TIMM23 Mitochondrial import inner membrane translocase subunit TIM23 in Chlorocebus sabaeus

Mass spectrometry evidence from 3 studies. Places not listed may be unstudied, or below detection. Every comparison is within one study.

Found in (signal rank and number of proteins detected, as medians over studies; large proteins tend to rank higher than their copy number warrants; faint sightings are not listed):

COS-7 cells	rank 1500 of 7900 (1 study)
Vero E6 cells	rank 1500 of 6100 (1 study)
Vero E6 cells (Chlorocebus sabaeus with Severe acute respiratory syndrome coronavirus 2)	rank 2400 of 5300 (2 studies, 2300 to 2500)

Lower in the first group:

SARS-CoV-2 infection (24 h) vs mock — Vero E6 African green monkey kidney cells — 1.5× (n=3)